ODF2, Outer dense fiber protein 2 in Homo sapiens

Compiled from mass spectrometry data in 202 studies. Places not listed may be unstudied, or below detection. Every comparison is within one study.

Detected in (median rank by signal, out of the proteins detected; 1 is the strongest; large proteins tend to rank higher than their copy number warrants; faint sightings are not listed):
  sperm [rank 13 of 2600 (9 studies, middle half 11 to 21)]
  semen [rank 350 of 1800 (1 study)]
  pancreatic cancer cells [rank 920 of 6300 (1 study)]
  nasal epithelium ALI culture [rank 910 of 4300 (1 study)]
  nasal epithelium ALI culture (Homo sapiens with Severe acute respiratory syndrome coronavirus 2) [rank 930 of 4300 (1 study)]
  testis [rank 1100 of 5700 (1 study)]
  seminal plasma [rank 470 of 780 (1 study)]
  giant cell tumor of bone cells [rank 1500 of 7000 (1 study)]
  air-liquid interface bronchial epithelial cultures (Homo sapiens with Rhinovirus C) [rank 880 of 1900 (1 study)]
  MelJuSo cells [rank 1700 of 6700 (1 study)]
  AMO-1 cells [rank 1600 of 5300 (1 study)]
  iPSC-derived midbrain progenitor cells [rank 1900 of 6700 (1 study)]
  skeletal muscle fibers [rank 1400 of 3200 (1 study)]
  LPS141 cells [rank 2400 of 8200 (1 study)]
  NCI-H1975 cells [rank 2300 of 7900 (1 study)]
  A431 cells [rank 2400 of 7900 (1 study)]
  bone marrow mesenchymal stem cells [rank 2300 of 7100 (1 study)]
  SW620 cells [rank 2400 of 7900 (1 study)]
  KBM-7 cells [rank 2500 of 7500 (1 study)]
  BLM cells [rank 2700 of 7700 (1 study)]
  LM2 cells [rank 2600 of 7400 (1 study)]
  osteoblasts [rank 2600 of 7100 (1 study)]
  NALM-6 cells [rank 2800 of 8100 (1 study)]
  honeycomb cyst airway [rank 1900 of 3500 (1 study)]
  osteosarcoma cells [rank 2700 of 7100 (1 study)]
  NCI-H2030 cells [rank 2800 of 7900 (1 study)]
  Merkel cell carcinoma xenograft tumor (Homo sapiens with Mus musculus) [rank 3400 of 11000 (1 study)]
  CD34+ hematopoietic stem/progenitor cells [rank 2800 of 7000 (1 study)]
  CD4+ T cells [rank 2900 of 7700 (1 study)]
  pancreatic duct-like organoids [rank 2100 of 3900 (1 study)]
  bronchial epithelial cells [rank 2100 of 3700 (1 study)]
  cancer cell lines [rank 3100 of 7300 (1 study)]
  bone marrow plasma cells [rank 2600 of 4900 (2 studies, 2400 to 2900)]
  SH-SY5Y cells [rank 3600 of 9000 (4 studies, 1700 to 4400)]
  SK-MEL-147 cells [rank 3400 of 8000 (1 study)]
  HFFF-TERT fibroblasts (Homo sapiens with human cytomegalovirus) [rank 3300 of 7300 (1 study)]
  cerebral organoids [rank 3200 of 6800 (4 studies, 1400 to 3900)]
  urothelial cells (Homo sapiens with BK polyomavirus) [rank 3400 of 7500 (1 study)]
  MOLM-13 cells [rank 2400 of 3800 (1 study)]
  HEK293T cells [rank 3200 of 7000 (6 studies, 2700 to 5900)]
  THP-1 cells [rank 2900 of 5400 (4 studies, 2300 to 3700)]
  SK-MEL-2 cells [rank 3500 of 8000 (1 study)]
  K029A cells [rank 3300 of 6600 (1 study)]
  SKOV3-IP1 cells [rank 3200 of 6300 (1 study)]
  urothelial cells [rank 3500 of 7500 (1 study)]
  SUM159PT cells [rank 3500 of 7200 (1 study)]
  U937 cells [rank 3100 of 5800 (2 studies, 2700 to 3600)]
  mesenchymal stem cells [rank 3300 of 6300 (1 study)]
  KYSE-270 cells [rank 3800 of 8300 (1 study)]
  renal proximal tubular epithelial cells (Homo sapiens with BK polyomavirus) [rank 3600 of 7500 (1 study)]
  K562 cells [rank 3600 of 7300 (5 studies, 3000 to 4600)]
  thoracic aorta [rank 3500 of 6800 (1 study)]
  soleus muscle [rank 3200 of 5800 (1 study)]
  medulloblastoma [rank 3700 of 7700 (2 studies, 2900 to 4500)]
  OCI-Ly1 cells [rank 3800 of 7900 (1 study)]
  HL-60 cells [rank 3200 of 5900 (1 study)]
  MCF7 cells [rank 3800 of 7800 (9 studies, middle half 3200 to 5100)]
  bronchoalveolar lavage fluid [rank 2900 of 4600 (1 study)]
  iPSC-derived neural cells [rank 3900 of 8300 (1 study)]
  renal proximal tubular epithelial cells [rank 3800 of 7500 (1 study)]
  NCI-H929 cells [rank 4100 of 8500 (1 study)]
  AML cells [rank 3400 of 6000 (3 studies, 3000 to 3700)]
  JJN-3 cells [rank 4100 of 8400 (1 study)]
  pelvis bone marrow [rank 3300 of 5500 (1 study)]
  memory T cells [rank 3300 of 5500 (1 study)]
  HFFF-TERT fibroblasts (Homo sapiens with Human betaherpesvirus 5) [rank 3500 of 6200 (1 study)]
  N/TERT-1 keratinocytes [rank 3800 of 6900 (1 study)]
  blood neutrophils [rank 3200 of 5000 (1 study)]
  heart left ventricle [rank 3400 of 5500 (1 study)]
  skin tumor [rank 3700 of 6500 (1 study)]
  vertebra bone marrow [rank 3400 of 5400 (1 study)]
  lentoid bodies [rank 4300 of 8700 (1 study)]
  articular chondrocytes [rank 4000 of 7200 (1 study)]
  iPSC-derived neuronal cells [rank 4100 of 7600 (1 study)]
  RKO cells [rank 3800 of 6700 (2 studies, 2500 to 5100)]
  prostate cancer cells [rank 4600 of 9600 (1 study)]
  T-ALL cells [rank 4100 of 7500 (1 study)]
  A549 cells [rank 4100 of 7100 (2 studies, 3100 to 5100)]
  RC-K8 cells [rank 4300 of 7800 (1 study)]
  peripheral blood mononuclear cells [rank 3900 of 6300 (3 studies, 3300 to 4600)]
  CD4+CCR6+ T cells [rank 3500 of 5000 (1 study)]
  embryonic stem cells [rank 4700 of 9300 (2 studies, 3600 to 5800)]
  induced pluripotent stem cells [rank 4400 of 8000 (1 study)]
  head and neck squamous cell carcinoma tumor [rank 4800 of 9200 (1 study)]
  BT-20 cells [rank 4500 of 8100 (1 study)]
  A375 cells [rank 4500 of 8100 (3 studies, 100 to 5500)]
  A549-ACE2 cells (Homo sapiens with Severe acute respiratory syndrome coronavirus 2) [rank 4000 of 6300 (1 study)]
  naive T cells [rank 3700 of 5400 (1 study)]
  medulloblastoma tumor [rank 4600 of 8300 (1 study)]
  Mast97 cells [rank 4700 of 8700 (1 study)]
  U2OS cells [rank 4400 of 7600 (3 studies, 3700 to 5000)]
  MD55A3 cells [rank 4500 of 7700 (1 study)]
  A549-ACE2 cells [rank 4100 of 6300 (1 study)]
  HaCaT cells [rank 4300 of 7100 (2 studies, 3800 to 4800)]
  leukemic stem/progenitor cells [rank 4500 of 7800 (1 study)]
  KG-1a cells [rank 4000 of 6000 (1 study)]
  HAP1 cells [rank 4500 of 7400 (6 studies, 3100 to 5700)]
  embryoid bodies [rank 4400 of 7200 (1 study)]
  D283 Med cells [rank 5100 of 9600 (1 study)]
  hTERT RPE-1 cells [rank 4700 of 7800 (2 studies, 4100 to 5200)]
  HCT116 cells [rank 4600 of 7600 (6 studies, 4000 to 6600)]
  1BR3-hTERT cells [rank 4600 of 7400 (1 study)]
  1321N1 cells [rank 5500 of 11000 (1 study)]
  SNU-C5 cells [rank 4800 of 8000 (1 study)]
  MAST109 cells [rank 5000 of 8700 (1 study)]
  TEX cells [rank 4400 of 6800 (1 study)]
  SNU-C5 cells (Homo sapiens with Escherichia coli) [rank 5200 of 9100 (1 study)]
  ARPE-19 cells [rank 5000 of 8300 (1 study)]
  mobilized peripheral blood CD34+ cells [rank 5000 of 8300 (1 study)]
  Ewing sarcoma cells [rank 4700 of 7300 (1 study)]
  retinal pigment epithelium [rank 4700 of 7100 (1 study)]
  foreskin fibroblasts [rank 4700 of 7200 (1 study)]
  HEK293 cells [rank 5100 of 8200 (4 studies, 4200 to 5700)]
  iPSC-derived retinal pigment epithelium [rank 4900 of 7600 (1 study)]
  MM.1S cells [rank 5100 of 8300 (1 study)]
  fibroblasts (Homo sapiens with Murine respirovirus) [rank 4800 of 7300 (1 study)]
  fibroblasts (Homo sapiens with Human betaherpesvirus 5) [rank 4700 of 6900 (1 study)]
  THP-1 macrophages [rank 4800 of 7100 (1 study)]
  MIA PaCa-2 cells [rank 4800 of 7000 (1 study)]
  Ramos cells [rank 4800 of 6800 (1 study)]
  fibroblasts [rank 5000 of 7500 (2 studies, 4900 to 5100)]
  MV4-11 cells [rank 5200 of 8100 (2 studies, 4300 to 6100)]
  SEM cells [rank 5200 of 8100 (1 study)]
  MDA-MB-231 cells [rank 5700 of 9300 (5 studies, 4300 to 6000)]
  THP-1 macrophages (Homo sapiens with Vaccinia virus) [rank 5000 of 7200 (1 study)]
  trophectoderm-like cells [rank 5500 of 8600 (1 study)]
  Flp-In T-REx 293 cells [rank 5400 of 8300 (1 study)]
  KCNR cells [rank 5500 of 8700 (1 study)]
  LS1034 cells [rank 5300 of 7900 (1 study)]
  iPSC-derived astrocytes (Homo sapiens with JC polyomavirus) [rank 5300 of 7600 (1 study)]
  HUVEC [rank 5700 of 8500 (1 study)]
  Huh7 cells [rank 6300 of 10000 (2 studies, 5400 to 7100)]
  COR-L24 cells [rank 5800 of 8500 (1 study)]
  DLD-1 cells [rank 6300 of 9300 (2 studies, 5800 to 6800)]
  iPSC-derived cardiomyocytes [rank 6900 of 11000 (1 study)]
  MDA-MB-468 cells [rank 7500 of 11000 (1 study)]

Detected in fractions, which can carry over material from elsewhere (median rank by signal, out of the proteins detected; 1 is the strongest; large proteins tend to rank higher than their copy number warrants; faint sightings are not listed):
  KE-37 cells, centrosomes [rank 22 of 3000 (1 study)]
  U2OS cells, SDS-insoluble fraction [rank 84 of 1000 (1 study)]
  RPE1 cells, chromatin [rank 1300 of 4600 (1 study)]
  fibroblasts, organelles (Homo sapiens with Murine respirovirus) [rank 1700 of 6700 (1 study)]
  fibroblasts, organelles [rank 1700 of 6700 (1 study)]

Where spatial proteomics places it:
  mitochondrial membrane (UniProt gives cytoplasm and cytoskeleton) [HCC827 cells, NCI-H322 cells, U251 cells]
  mitochondrion (UniProt gives cytoplasm and cytoskeleton) [NCI-H1975 cells, NCI-H2009 cells, NCI-H727 cells]
  centrosome [HEK293 cells]

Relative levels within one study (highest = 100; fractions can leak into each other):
  KYSE-270 cells 100, COR-L24 cells 36, TT cells 2, SU.86.86 cells 1
  NCI-H1975 cells 100, A431 cells 95, LPS141 cells 93, Jurkat cells 90, down to SK-MEL-2 cells 47

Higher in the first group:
  human neocortex-derived neuroepithelial stem cell cultures; 120 days of differentiation vs undifferentiated stem cells: 1.8-fold (n=2)
  embryoid bodies differentiated from human hi12 iPSCs vs human hi12 induced pluripotent stem cells; embryoid bodies vs iPSCs: 1.4-fold (n=3)
  human HEK293T cells; chronic heat stress 39 °C for 4 days vs 37 °C, Hsp90β knockout: 1.7-fold (n=3)
  human HEK293T cells; MG132 vs DMSO in complete medium: 2.4-fold (n=4)
  human HEK293T cells; MG132 vs DMSO in cysteine-free medium: 2-fold (n=4)
  human HFFF-TERT fibroblasts; MG132 (from 2 h after infection) vs no MG132, in vaccinia virus infection at 12 h: 1.5-fold (n=3)
  human IMR90 lung fibroblasts; 8 uM Bortezomib (4 h) vs untreated, senescent cells: 1.5-fold (n=4)
  human hiPSC-derived Ngn2-induced neurons vs human hiPSCs; Ngn2-induced neurons (18 days) vs hiPSCs: 4-fold (n=2)
  human iPSC-derived cells carrying doxycycline-inducible NGN2, cultured feeder-free; day 14 of neuronal induction vs undifferentiated iPSCs: 1.8-fold (n=3)
  human induced pluripotent stem cells differentiated into keratinocytes in culture; day 17 of differentiation vs day 0: 1.7-fold (n=5)
  human KOLF2.1J iPSCs differentiated into neurons in culture; day 3 of neuronal differentiation vs undifferentiated iPSCs: 2-fold (n=5)
  human KOLF2.1J iPSCs differentiated into neurons in culture; day 7 of neuronal differentiation vs undifferentiated iPSCs: 2.1-fold (n=5)
  human KOLF2.1J iPSCs differentiated into neurons in culture; day 10 of neuronal differentiation vs undifferentiated iPSCs: 1.5-fold (n=5)
  human OPM2 multiple myeloma cells; 100 nM carfilzomib (4 h) vs DMSO: 1.6-fold (n=3)
  human OPM2 multiple myeloma cells; 3 nM carfilzomib (16 h) vs DMSO: 2-fold (n=3)
  human SH-SY5Y neuroblastoma cells; retinoic acid in 10% FBS for 6 days vs undifferentiated: 1.8-fold (n=3)
  human SH-SY5Y neuroblastoma cells; retinoic acid in 3% FBS for 6 days vs undifferentiated: 2.1-fold (n=3)
  human U2OS osteosarcoma cells; Nutlin-3a (24 h) vs DMSO, in RFX7 knock-out cells: 1.7-fold (n=10)

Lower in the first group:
  human A549 lung epithelial cells; A. baumannii outer membrane vesicles (100 μg/ml, 3 h) vs PBS: 1.9-fold (n=5)
  human ASC/TERT1 adipose-derived mesenchymal stem cells carrying a control shRNA vector; osteogenic induction for 14 days vs growth medium (day 0), control shRNA cells: 1.7-fold (n=3)
  primary B cells isolated from human peripheral blood and cultured; EBV infection (4 days) vs uninfected: 2-fold (n=3)
  primary B cells isolated from human peripheral blood and cultured; EBV infection (7 days) vs uninfected: 1.8-fold (n=3)
  primary B cells isolated from human peripheral blood and cultured; EBV infection (14 days) vs uninfected: 1.6-fold (n=3)
  primary B cells isolated from human peripheral blood and cultured; EBV infection (28 days) vs uninfected: 1.8-fold (n=3)
  brain organoids derived from human induced pluripotent stem cells; prototypic OROV BeAn infection vs mock: 2-fold (n=3)
  cultured human cells; covalent PIN1 inhibitor CL41 vs DMSO: 1.3-fold (n=2)
  FACS-sorted erythroid cells from in vitro differentiation of human CD34+ hematopoietic stem and progenitor cells; orthochromatic stage vs polychromatophilic stage: 1.6-fold (n=4)
  laser-microdissected epithelial cells from human fallopian tube lesions and high-grade serous carcinoma; STIL vs FOXJ1-negative epithelium: 2.4-fold (n=8)
  laser-microdissected epithelial cells from human fallopian tube lesions and high-grade serous carcinoma; invasive carcinoma vs FOXJ1-negative epithelium: 4.4-fold (n=6)
  mitochondria isolated from human HEK293 cells; GTPBP8 knockout vs wild type: 1.9-fold (n=3)
  human HEK293 cells; BI03058451 (1 µM, 24 h) vs DMSO: 1.8-fold (n=3)
  human HEK293 cells; cycloheximide (100 µg/ml, 24 h) vs DMSO: 1.7-fold (n=3)
  human HEK293 cells; CC-885 (1 µM, 24 h) vs DMSO: 1.6-fold (n=3)
  human HT29 colorectal cancer cells; PHD2 and GSTP1 double knockout vs control: 1.7-fold (n=3)
  proliferative early-passage human IMR90 lung fibroblasts; serum starvation (0.01% FBS, 1 day) vs complete medium: 1.8-fold (n=3)
  human IMR90 lung fibroblasts; replicative senescence vs proliferative cells: 1.6-fold (n=4)
  H9 human embryonic stem cells differentiating into induced neurons by NGN2 induction; day 4 vs day 0 of neuronal differentiation: 1.3-fold (n=2)
  H9 human embryonic stem cells differentiating into induced neurons by NGN2 induction; day 8 vs day 0 of neuronal differentiation: 1.5-fold (n=2)
  H9 human embryonic stem cells differentiating into induced neurons by NGN2 induction; day 10 vs day 0 of neuronal differentiation: 1.6-fold (n=2)
  H9 human embryonic stem cells differentiating into induced neurons by NGN2 induction; day 12 vs day 0 of neuronal differentiation: 1.4-fold (n=2)
  human Ff-I01 iPSCs differentiated into hepatocyte-like cells in 2D culture; day 21 of differentiation vs day 0 iPSCs: 1.7-fold (n=3)
  lung tissue of non-small cell lung cancer patients; lung tumor vs normal tumor-adjacent tissue: 1.6-fold (n=25)
  human MDA-MB-231 breast cancer cells; palbociclib (7 days) vs DMSO, in serum-containing medium: 2.4-fold (n=2)
  human MDA-MB-231 breast cancer cells; palbociclib (7 days) vs DMSO, serum-free medium for the last 24 h: 2-fold (n=3)
  human MM.1S multiple myeloma cells; E14 (1 µM, 18 h) vs DMSO: 1.9-fold (n=4)
  human NCI-H1944 lung adenocarcinoma cells; IFN-γ (24 h) vs no IFN-γ, both with negative control siRNA: 1.4-fold (n=3)
  human NCI-H1944 lung adenocarcinoma cells; IFN-γ (48 h) vs no IFN-γ, both with negative control siRNA: 1.4-fold (n=3)
  human NCI-H1944 lung adenocarcinoma cells; IFN-γ (24 h) vs no IFN-γ, both with PTP4A1 siRNA: 1.3-fold (n=3)
  human NCI-H1944 lung adenocarcinoma cells; IFN-γ (48 h) vs no IFN-γ, both with PTP4A1 siRNA: 1.4-fold (n=3)
  human OMM2.5 uveal melanoma cells expressing Cas9 with a doxycycline-inducible CDS2 sgRNA; doxycycline-induced CDS2 knockout vs DMSO vehicle: 1.4-fold (n=3)
  human PaTu-8902 pancreatic cancer cells; 500 nM brequinar (7 days) vs DMSO: 1.8-fold (n=3)
  human PaTu-8902 pancreatic cancer cells; 5 uM brequinar (7 days) vs DMSO: 2.7-fold (n=3)
  human PaTu-8988T pancreatic cancer cells; 5 uM brequinar (24 h) vs DMSO: 1.4-fold (n=3)
  human ReNcell neural stem cells differentiated into neurons; day 18 vs day 0 of neuronal induction, 2D culture: 1.4-fold (n=2)
  human SH-SY5Y neuroblastoma cells; differentiation for 10 days vs undifferentiated, wild type: 3-fold (n=3)
  human SK-N-BE2 neuroblastoma cells; VZV infection (48 h) vs uninfected: 1.5-fold (n=12)
  human THP-1 monocytic cells; 40 nM bis-HTE-dd-cGAMP for 18 h vs untreated: 1.6-fold (n=4)
  PMA-differentiated human THP-1 macrophages; MVA infection (12 h) vs mock-infected (12 h): 1.3-fold (n=2)
  PMA-differentiated human THP-1 macrophages; MVA infection with cytosine arabinoside (12 h) vs mock-infected (12 h): 1.4-fold (n=2)
  chromatin fraction of human U2OS cells; H2O2 (60 min) vs untreated: 2.3-fold (n=4)
  human WI-38 fibroblast cells; aging vs control: 2-fold

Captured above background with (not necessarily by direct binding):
  engineered vascular tissues (fibrin-based 3D hydrogels) from primary human aortic smooth muscle cells, deglycosylated; guanidine-extracted ECM-enriched fraction vs tissue lysis buffer soluble fraction: 10-fold (n=7)
  human 293T cells; organic solvent extraction followed by Ti4+-IMAC capture vs total cell lysate: quantified only in Ti4+-IMAC capture (n=3)
  centrosome-bait immunoprecipitates from iPSC-derived human neurons (day 40); CDK5RAP2 pull-down vs no-antibody control: quantified only in CDK5RAP2 (n=4)
  anti-EVI1 immunoprecipitates from nuclear lysates of human MUTZ3 cells vs IgG control immunoprecipitates from nuclear lysates of human MUTZ3 cells; EVI1 IP vs IgG IP, in 4x PLASS control cells: quantified only in EVI1 IP PLASS (n=3)
  anti-HA immunoprecipitates from thymidine-synchronized S-phase human MV4-11 cells; HA-AURORA A pull-down vs empty vector control: quantified only in AURKA bait (n=2)
  anti-HA immunoprecipitates from thymidine-synchronized S-phase human MV4-11 cells; HA-AURORA A pull-down vs empty vector control, both with RNase treatment: quantified only in AURKA bait +RNase (n=2)

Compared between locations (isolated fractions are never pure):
  Homo sapiens CD4+ T cells; nucleus vs cytosol, resting cells: 2.1-fold higher (n=3)
  laser-microdissected epithelial cells from human fallopian tube lesions and high-grade serous carcinoma; FOXJ1-positive vs FOXJ1-negative epithelium: 3-fold higher (n=25)
  Homo sapiens foreskin fibroblasts; nuclear vs cytoplasmic fraction, mock-infected: quantified only in Nucleus mock (n=3)

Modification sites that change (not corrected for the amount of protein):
  S106 and/or S109 and/or T110 phosphorylation (Q5BJF6): human pancreatic ductal adenocarcinoma cells; copanlisib plus subasumstat (24 h) vs vehicle control (24 h): 1.7-fold higher (n=3)
  S820 phosphorylation (Q5BJF6): human RPE-1 retinal pigment epithelial cells; DYRK1A(WT)-SFB overexpression vs parental: 1.6-fold lower (n=4)